## TMEM233 (Transmembrane protein 233), Homo sapiens

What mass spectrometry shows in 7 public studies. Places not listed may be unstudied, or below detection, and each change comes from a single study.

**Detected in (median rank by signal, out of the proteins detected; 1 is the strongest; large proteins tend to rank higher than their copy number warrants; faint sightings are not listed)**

• iPSC-derived neurons; no. 3500 of 6600 (1 study)
• U-87 MG cells; no. 4900 of 7400 (1 study)

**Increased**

• polychromatophilic stage vs late basophilic stage — FACS-sorted erythroid cells from in vitro differentiation of human CD34+ hematopoietic stem and progenitor cells — 1.7× (n=4)
• orthochromatic stage vs polychromatophilic stage — FACS-sorted erythroid cells from in vitro differentiation of human CD34+ hematopoietic stem and progenitor cells — 1.7× (n=4)

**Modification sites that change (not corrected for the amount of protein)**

• S2 phosphorylation (B4DJY2): orthochromatic stage vs polychromatophilic stage — FACS-sorted erythroid cells from in vitro differentiation of human CD34+ hematopoietic stem and progenitor cells — 3.6× higher (n=4)
• S2 phosphorylation (B4DJY2): DYRK1B-SFB overexpression (doxycycline, 36 h) vs DYRK1B control line — human RPE1 epithelial cells — 7.1× higher (n=2)
• S2 phosphorylation (B4DJY2): SCF (8 min) vs untreated — human skin-derived mast cells cultured from skin — 1.5× higher (n=3)
• S2 phosphorylation (B4DJY2): SCF (8 min) vs untreated — human skin-derived mast cells cultured from foreskin tissue — 1.5× higher (n=3)
• S7 phosphorylation (B4DJY2): 10% serum (10 min) vs untreated — human cardiac myocytes (HCM) in culture — 2.6× lower (n=4)
• S7 phosphorylation (B4DJY2): orthochromatic stage vs polychromatophilic stage — FACS-sorted erythroid cells from in vitro differentiation of human CD34+ hematopoietic stem and progenitor cells — 2.9× higher (n=4)
• S7 phosphorylation (B4DJY2): DYRK1A(WT)-SFB overexpression vs parental — human RPE-1 retinal pigment epithelial cells — 1.5× higher (n=4)
• S7 phosphorylation (B4DJY2): kinase-dead DYRK1A(K188R)-SFB vs wild-type DYRK1A-SFB overexpression — human RPE-1 retinal pigment epithelial cells — 1.5× lower (n=4)